# Trypanosoma cruzi Tc00.1047053503689.4 (Rab1 small GTP-binding protein, putative) [Q4CV38]

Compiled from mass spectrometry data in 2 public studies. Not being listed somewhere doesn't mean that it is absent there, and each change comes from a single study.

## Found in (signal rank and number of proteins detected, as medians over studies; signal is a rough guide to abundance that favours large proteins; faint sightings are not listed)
- epimastigotes; #620 of 7500 (1 study)
- amastigotes; #520 of 4700 (1 study)
- trypomastigotes; #490 of 3400 (1 study)
- cultured cells; #1100 of 1900 (1 study)
- cultured cells; #1200 of 1900 (1 study)